# Proteins captured from Xenopus laevis egg extract on DNA-coated beads versus control beads

Xenopus laevis egg extract holds large maternal stocks of the proteins needed to replicate and package DNA. When DNA immobilised on beads is incubated in the extract, the origin recognition complex, Cdc6 and Cdt1 load the MCM2-7 replicative helicase onto it as double hexamers, and the DNA is also assembled into chromatin. Proteins recovered on DNA-coated beads are compared here with those recovered in control pull-downs.

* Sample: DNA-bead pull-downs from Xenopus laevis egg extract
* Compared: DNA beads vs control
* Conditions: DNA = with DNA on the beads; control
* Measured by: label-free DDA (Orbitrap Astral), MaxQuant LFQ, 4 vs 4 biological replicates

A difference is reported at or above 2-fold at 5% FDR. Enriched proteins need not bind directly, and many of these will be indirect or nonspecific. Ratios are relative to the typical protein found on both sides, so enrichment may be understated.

Of 3023 proteins tested, 204 were enriched.

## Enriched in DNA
symbol	protein	factor	q
mdc1	mediator of DNA damage checkpoint protein 1 isoform X1	2200-fold	3e-08
prkdc	DNA-dependent protein kinase catalytic subunit	620-fold	3e-10
top2a	DNA topoisomerase 2 (EC 5.6.2.2)	320-fold	4e-10
h3-5	Histone H3.3	280-fold	3e-07
mcm2	DNA replication licensing factor mcm2	280-fold	2e-09
mcm5-a	DNA replication licensing factor mcm5-A	270-fold	2e-09
mmcm3	Maternal DNA replication licensing factor mcm3	260-fold	2e-09
mcm7-a	DNA replication licensing factor mcm7-A	230-fold	1e-06
mcm4-b	DNA replication licensing factor mcm4-B	220-fold	1e-09
mmcm6	Maternal DNA replication licensing factor mcm6	220-fold	2e-09
xrcc5.L	X-ray repair cross-complementing protein 5	220-fold	2e-09
mcm7-b	DNA replication licensing factor mcm7-B	210-fold	1e-09
aplf	aprataxin and PNK-like factor isoform X1	190-fold	4e-07
xrcc6	X-ray repair complementing defective repair in Chinese hamster cells 6 L homeolog	170-fold	1e-09
rpa2-b	Replication protein A 32 kDa subunit-B	130-fold	4e-06
msh2	DNA mismatch repair protein Msh2 (MutS protein homolog 2)	130-fold	1e-09
msh6	DNA mismatch repair protein	100-fold	1e-09
baz1b	Tyrosine-protein kinase BAZ1B (EC 2.7.10.2) (Bromodomain adjacent to zinc finger domain protein 1B) (Williams syndrome transcription factor homolog)	93-fold	2e-09
LOC121402047	Histone H4	88-fold	4e-10
h2ac1	Histone H2A	86-fold	1e-09
ffa-1	DNA helicase (EC 3.6.4.12)	83-fold	5e-09
LOC121399127	Histone H2B	70-fold	1e-09
brip1.L	Fanconi anemia group J protein homolog	68-fold	4e-08
lig3	DNA ligase (EC 6.5.1.1)	66-fold	5e-09
xrcc1	X-ray repair complementing defective repair in Chinese hamster cells 1 L homeolog (Xrcc1-prov protein)	64-fold	4e-06
LOC108707583	remodeling and spacing factor 1-like	60-fold	2e-07
recql	ATP-dependent DNA helicase (EC 3.6.4.12)	54-fold	8e-07
tsnare1l	Nuclear apoptosis-inducing factor 1	54-fold	2e-08
polb	DNA polymerase beta	51-fold	2e-05
LOC108716177	microcephalin-like	50-fold	0.0002
h2a.zl1	Histone H2A.Z-like	46-fold	1e-09
parp2.S	Poly(ADP-ribose) polymerase 2 S homeolog isoform X1	46-fold	4e-08
baz1a	Bromodomain adjacent to zinc finger domain protein 1A (ATP-utilizing chromatin assembly and remodeling factor 1) (xACF1)	44-fold	4e-09
rpa1	Replication protein A 70 kDa DNA-binding subunit	44-fold	2e-09
rpa3	replication protein A3 L homeolog	40-fold	2e-09
rpa2-a	Replication protein A 32 kDa subunit-A	38-fold	1e-09
xrcc4	X-ray repair complementing defective repair in Chinese hamster cells 4 L homeolog	37-fold	4e-08
pole3	CHRAC17 protein (DNA polymerase epsilon p17 subunit) (DNA polymerase epsilon subunit 3) (Histone-fold protein CHRAC17)	36-fold	4e-09
fancm	FA complementation group M L homeolog (Fanconi anemia protein)	33-fold	1e-05
chrac1	chromatin accessibility complex protein 1	32-fold	2e-09
orc1	Origin recognition complex subunit 1	29-fold	2e-08
LOC108701074	Nuclear apoptosis-inducing factor 1	29-fold	6e-05
orc3l	Origin recognition complex subunit 3	29-fold	2e-05
dclre1a	DNA cross-link repair 1A protein	28-fold	1e-06
smarca5	ISWI protein (SWI/SNF related, matrix associated, actin dependent regulator of chromatin, subfamily a, member 5 S homeolog)	28-fold	2e-09
scc2-2	Nipped-B protein	27-fold	1e-06
pcna	Proliferating cell nuclear antigen	26-fold	8e-07
helb	DNA helicase B	26-fold	2e-05
ttf2	transcription termination factor, RNA polymerase II S homeolog	25-fold	2e-09
rfc1	Replication factor C subunit 1	24-fold	2e-09
atm	Non-specific serine/threonine protein kinase (EC 2.7.11.1)	24-fold	9e-07
fbxo38	F-box protein 38 L homeolog (MGC131229 protein)	24-fold	2e-07
ikzf4	IKAROS family zinc finger 4 S homeolog (LOC495690 protein)	23-fold	2e-06
orc4	Origin recognition complex subunit 4	22-fold	1e-08
fbh1	DNA helicase (EC 3.6.4.12)	21-fold	1e-06
ckap2	cytoskeleton-associated protein 2 isoform X3	20-fold	2e-07
hells	HELLS protein (helicase, lymphoid specific L homeolog)	20-fold	8e-09
ubn2	ubinuclein-2 isoform X2	17-fold	1e-06
orc5	origin recognition complex subunit 5 L homeolog	17-fold	6e-07
A0A8J0U8Q3	cell division cycle-associated protein 7 isoform X3	17-fold	1e-08
A0A1L8G6C0	S1 RNA-binding domain-containing protein 1 isoform X2	15-fold	1e-06
hltf	helicase-like transcription factor L homeolog	15-fold	3e-05
kif22-b/kif22-a	Kinesin-like protein KIF22-B	15-fold	0.0002
rfc3	replication factor C subunit 3 L homeolog	15-fold	3e-09
ticrr	Treslin	14-fold	1e-06
trhd	Nuclear apoptosis-inducing factor 1	14-fold	1e-05
hira	Protein HIRA	13-fold	7e-08
rfc5	Rfc5-prov protein (replication factor C subunit 5 L homeolog)	13-fold	2e-09
cabin1	calcineurin-binding protein cabin-1 isoform X2	13-fold	4e-08
ubn	ubinuclein-2 isoform X1	13-fold	8e-08
rfc2	replication factor C subunit 2 L homeolog	13-fold	4e-09
b4	Protein B4	12-fold	9e-09
scc2-1	Nipped-B protein	12-fold	1e-05
fancb	Fanconi anemia group B protein	11-fold	1e-05
polq	DNA-directed DNA polymerase (EC 2.7.7.7)	11-fold	0.0004
rfc4	RFC2 protein (Replication factor C p37 subunit) (replication factor C subunit 4 L homeolog)	10-fold	5e-09
wiz	protein Wiz isoform X1	10-fold	4e-08
orc2	Origin recognition complex subunit 2	10-fold	4e-08
h4c1	Histone H4	10-fold	2e-07
mtbp	Mdm2-binding protein	9.6-fold	6e-08
zbtb14	zinc finger protein 161 homolog	9.6-fold	0.0008
zbtb2	zinc finger and BTB domain containing 2 L homeolog	9.5-fold	4e-06
nedd4l	HECT-type E3 ubiquitin transferase (EC 2.3.2.26)	9.5-fold	3e-06
uhrf1	E3 ubiquitin-protein ligase UHRF1	9.4-fold	2e-07
mideas	mitotic deacetylase-associated SANT domain protein isoform X1	9.4-fold	1e-07
atr	Serine/threonine-protein kinase atr	9.3-fold	6e-07
kdm2b	Lysine-specific demethylase 2B	9.3-fold	8e-06
h4c4	Histone H4	9.1-fold	1e-07
hmg20a	High mobility group protein 20A	8.5-fold	4e-08
rif1	Rif1 protein (replication timing regulatory factor 1 S homeolog)	8.4-fold	1e-08
fanca	FA complementation group A L homeolog (Fanconi anemia complementation group A)	8.4-fold	3e-07
e2f8	E2F transcription factor 8 L homeolog (LOC431926 protein)	8.4-fold	0.0009
h1-8	B4 protein (protein B4)	8.2-fold	2e-08
ppp1ca	Serine/threonine-protein phosphatase (EC 3.1.3.16)	7.3-fold	2e-07
etaa1	ETAA1, ATR kinase activator L homeolog (MGC81344 protein)	7.1-fold	3e-07
ccnc	Cyclin-C	7.1-fold	3e-06
znf639	Transcriptional repressor ANC_2H01	6.9-fold	1e-05
cdk8	Cyclin-dependent kinase 8	6.7-fold	2e-07
phf14	PHD finger protein 14 isoform X4	6.7-fold	1e-07
gmnn	GMNN protein (Geminin H) (geminin, DNA replication inhibitor S homeolog) (geminin, DNA replication inhibitor S homeolog isoform X1)	6.4-fold	7e-06
baz2a	Bromodomain adjacent to zinc finger domain protein 2A	6.3-fold	0.0004
ppp1cb	Serine/threonine-protein phosphatase PP1-beta catalytic subunit	6.2-fold	3e-07
supt16h	FACT complex subunit SPT16	6.1-fold	2e-07
parp1	Poly [ADP-ribose] polymerase 1	6-fold	2e-07
top3a	DNA topoisomerase (EC 5.6.2.1)	6-fold	6e-06
brwd3	bromodomain and WD repeat-containing protein 3 isoform X1	5.8-fold	2e-07
smc3	Structural maintenance of chromosomes protein 3	5.7-fold	3e-05
fanci	FA complementation group I L homeolog (Fanconi anemia complementation group I transcript variant 1)	5.6-fold	8e-07
ssrp1	FACT complex subunit SSRP1	5.5-fold	7e-07
dnttip1	Deoxynucleotidyltransferase terminal-interacting protein 1 (Terminal deoxynucleotidyltransferase-interacting factor 1)	5.3-fold	7e-08
eif2b2	Eif2b2-prov protein (eukaryotic translation initiation factor 2B subunit beta L homeolog)	5.2-fold	0.0009
kdm2a	lysine-specific demethylase 2A isoform X1	5.1-fold	1e-06
blm	RecQ-like DNA helicase BLM (EC 3.6.4.12) (Bloom syndrome protein homolog) (xBLM) (RecQ helicase homolog)	5.1-fold	0.01
tcf20	transcription factor 20 isoform X1	5.1-fold	9e-07
nhej1.S	Non-homologous end-joining factor 1	4.9-fold	5e-07
cenpx	Centromere protein X	4.8-fold	3e-07
rad50.L	DNA repair protein RAD50.L	4.7-fold	2e-07
LOC108717192	flap endonuclease GEN homolog 1	4.5-fold	0.0003
mre11	Double-strand break repair protein MRE11	4.3-fold	2e-07
pias4	protein inhibitor of activated STAT 4 L homeolog	4.3-fold	3e-05
prkag1	protein kinase, AMP-activated, gamma 1 non-catalytic subunit L homeolog	4.1-fold	0.004
esco2	establishment of sister chromatid cohesion N-acetyltransferase 2 S homeolog	4-fold	1e-05
ppcdc	phosphopantothenoylcysteine decarboxylase S homeolog (EC 4.1.1.36)	3.9-fold	0.01
nbn.L	Nibrin	3.8-fold	2e-06
scai	protein SCAI isoform X2	3.8-fold	2e-06
cdt1	DNA replication factor Cdt1 (XCDT1)	3.8-fold	9e-07
trip12	E3 ubiquitin-protein ligase (EC 2.3.2.26)	3.8-fold	1e-06
fancl	FA complementation group L L homeolog (Fanconi anemia complementation group L)	3.7-fold	3e-05
znf462	zinc finger protein 462	3.6-fold	6e-05
znf518a	zinc finger protein 518A isoform X2	3.5-fold	0.0002
xpc	DNA repair protein complementing XP-C cells isoform X2	3.4-fold	8e-05
dbf4b	Protein DBF4 homolog B	3.3-fold	3e-06
cdc6b	Cell division control protein	3.2-fold	7e-06
smarcal1	SWI/SNF-related matrix-associated actin-dependent regulator of chromatin subfamily A-like protein 1	3.2-fold	7e-06
asf1ab	Histone chaperone asf1a-B	3.2-fold	5e-06
cdc7	Protein kinase Cdc7 (cell division cycle 7 L homeolog (EC 2.7.11.1))	3.1-fold	2e-06
rad17	RAD17 checkpoint clamp loader component L homeolog (Rad17 protein)	2.9-fold	7e-05
kmt2b	[Histone H3]-lysine(4) N-methyltransferase (EC 2.1.1.364)	2.9-fold	0.0006
topbp1-A/topbp1-B	DNA topoisomerase 2-binding protein 1-A	2.9-fold	3e-06
sox3-b	Transcription factor Sox-3-B	2.8-fold	0.002
smc1a	Structural maintenance of chromosomes protein 1A	2.7-fold	0.0004
dnmt1	DNA (cytosine-5)-methyltransferase (EC 2.1.1.37)	2.7-fold	4e-05
fancd2	FA complementation group D2 L homeolog (Fanconi anemia complementation group D2)	2.7-fold	0.01
btbd10	BTB (POZ) domain containing 10 S homeolog (MGC115691 protein)	2.7-fold	0.0002
timeless	TIMELESS protein	2.6-fold	4e-05
polr3h	DNA-directed RNA polymerase III subunit RPC8	2.6-fold	0.0006
ercc2	General transcription and DNA repair factor IIH helicase subunit XPD (EC 3.6.4.12)	2.5-fold	0.0004
eif2b4	eukaryotic translation initiation factor 2B subunit delta L homeolog	2.4-fold	0.002
cdc6	Cell division control protein	2.4-fold	7e-05
psmg1	Proteasome assembly chaperone 1	2.4-fold	0.02
tipin	TIMELESS-interacting protein	2.3-fold	0.0003
actr6	ARP6 actin related protein 6 homolog L homeolog (LOC100037212 protein)	2.3-fold	0.0002
mlh1	DNA mismatch repair protein MutL-homolog 1 (LOC100036779 protein) (mutL homolog 1 S homeolog)	2.3-fold	8e-05
cenps	Centromere protein S	2.3-fold	0.003
dnmt1	DNA (cytosine-5)-methyltransferase (EC 2.1.1.37)	2.3-fold	0.0005
tmem102	transmembrane protein 102	2.2-fold	0.03
sox3-a	Transcription factor Sox-3-A	2.2-fold	8e-05
ptmap12	prothymosin alpha	2.1-fold	0.05
polr3a	DNA-directed RNA polymerase subunit (EC 2.7.7.6)	2.1-fold	0.01
phf21a	PHD finger protein 21A isoform X3	2.1-fold	0.0004
smarca4	Brg1 (SWI/SNF related, matrix associated, actin dependent regulator of chromatin, subfamily a, member 4 S homeolog)	2.1-fold	0.003
pgm1	Pgm2-prov protein (phosphoglucomutase 1 L homeolog (EC 5.4.2.2))	2.1-fold	0.008
gcna	acidic repeat-containing protein isoform X2	2-fold	0.002
exo1	Exonuclease 1	2-fold	0.001
gtf2h4	General transcription factor IIH subunit 4	2-fold	0.03
birc5.1-b	Baculoviral IAP repeat-containing protein 5.1-B	2-fold	0.001

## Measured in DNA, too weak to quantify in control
symbol	description	replicates_detected
iswi	Imitation switch ISWI	4/4
mcm5-b	DNA replication licensing factor mcm5-B	4/4
h2ax	Histone H2AX	4/4
wrn	Bifunctional 3-5 exonuclease/ATP-dependent helicase WRN (Focus-forming activity 1) (FFA-1) (Werner syndrome protein homolog)	4/4
A0A8J1LGQ6	protein PAXX-like isoform X1	4/4
rad52	RAD52 homolog, DNA repair protein S homeolog	4/4
fancg	FA complementation group G S homeolog (Fanconi anemia complementation group G)	4/4
rsf1	remodeling and spacing factor 1	4/4
bend5	BEN domain-containing protein 5	4/4
eme2	probable crossover junction endonuclease EME2	4/4
fbxl12	F-box and leucine-rich repeat protein 12	4/4
hus1	Checkpoint protein	4/4
h2ac14	Histone H2A	4/4
wdr76	WD repeat-containing protein 76	4/4
zbtb39	zinc finger and BTB domain-containing protein 39	4/4
mki67	marker of proliferation Ki-67 S homeolog	4/4
banp	Protein BANP	4/4
bard1	BRCA1 associated RING domain 1 L homeolog (BRCA1-associated RING domain protein)	4/4
LOC121398188	up-regulator of cell proliferation-like	4/4
rmi2	recQ-mediated genome instability protein 2	4/4
rnf41	E3 ubiquitin-protein ligase NRDP1 (EC 2.3.2.27) (RING finger protein 41) (RING-type E3 ubiquitin transferase NRDP1)	4/4
LOC108709626	Uncharacterized protein LOC108709626 isoform X4	4/4
fam172b.L	Arb2 domain-containing protein	4/4
mcm9	DNA helicase MCM9	4/4
msantd3	Myb/SANT-like DNA-binding domain-containing protein 3	4/4
zic2-b/zic2-a	Zinc finger protein ZIC 2-B	4/4
cenpc	Centromere protein C (centromere protein C L homeolog)	4/4
faap24	fanconi anemia-associated protein	4/4
LOC108697634	Uncharacterized protein LOC108697634 isoform X4	4/4
zmcm6-b	Zygotic DNA replication licensing factor mcm6-B	4/4
rad9a	Cell cycle checkpoint control protein	4/4
cenpa	Histone H3-like centromeric protein A	4/4
maz	myc-associated zinc finger protein isoform X2	4/4
accs	1-aminocyclopropane-1-carboxylate synthase-like protein 1 isoform X1	4/4
cenpu	Centromere protein U (MLF1-interacting protein)	4/4
znf605.L	Uncharacterized protein znf605.L	4/4
znf236	zinc finger protein 236 isoform X1	4/4
pms2	mismatch repair endonuclease PMS2	4/4

All six MCM2-7 subunits and the core histones are strongly enriched on the DNA beads, consistent with helicase loading and nucleosome assembly. Ku70/Ku80, DNA-PKcs, XRCC1, DNA ligase 3 and polymerase beta are also prominent; this is typical of linear DNA, whose free ends recruit end-joining and repair machinery. Treslin, which helps recruit further replisome components to loaded MCM, is also enriched.